Title: Oligo-1,6-glucosidase IMA1 (MAL2) in Candida albicans

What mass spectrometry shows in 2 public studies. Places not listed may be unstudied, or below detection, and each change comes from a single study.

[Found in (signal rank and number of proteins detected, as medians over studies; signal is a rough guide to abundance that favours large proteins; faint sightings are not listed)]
• cultured cells	rank 920 of 3300 (1 study)
• bone marrow-derived macrophages (Mus musculus with Candida albicans)	rank 4300 of 9300 (1 study)

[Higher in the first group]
• Candida albicans SC5314 cells; Spider medium vs YNB minimal medium: 6.8-fold (n=4)